Methylcrotonoyl-CoA carboxylase subunit alpha, mitochondrial (MCCA) in Oryza sativa

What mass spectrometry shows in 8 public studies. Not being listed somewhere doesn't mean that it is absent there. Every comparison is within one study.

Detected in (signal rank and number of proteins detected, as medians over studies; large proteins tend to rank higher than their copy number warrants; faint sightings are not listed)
- leaf (Oryza sativa with Magnaporthe oryzae) [no. 350 of 2300 (1 study)]
- seedling [no. 1000 of 4200 (1 study)]
- leaf [no. 1300 of 6200 (5 studies, 540 to 1800)]
- seed [no. 1800 of 6000 (1 study)]
- anther [no. 1100 of 1700 (1 study)]
- shoot (Oryza sativa with Rhizoctonia solani) [no. 2200 of 4300 (1 study)]
- shoot [no. 2500 of 4300 (1 study)]